Title: PTS (6-pyruvoyl tetrahydrobiopterin synthase) in Gallus gallus [F1NL99]

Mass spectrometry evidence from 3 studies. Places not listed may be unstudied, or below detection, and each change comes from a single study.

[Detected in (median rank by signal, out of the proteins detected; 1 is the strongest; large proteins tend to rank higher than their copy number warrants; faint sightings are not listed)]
liver; #3200 of 5300 (1 study)

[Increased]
day 15 vs day 1 of chondrogenic culture [chondrogenic micromass cultures from chicken embryonic limb bud chondroprogenitor cells]: 1.8x (n=3)
day 6 vs day 1 of chondrogenic culture [chondrogenic micromass cultures from chicken embryonic limb bud chondroprogenitor cells]: 1.9x (n=3)

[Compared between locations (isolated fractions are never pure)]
migrasomes (collagen) vs cell body [Gallus gallus embryo cells]: 1.7x lower (n=3)
migrasomes (trypsin) vs cell body [Gallus gallus embryo cells]: 1.7x lower (n=2)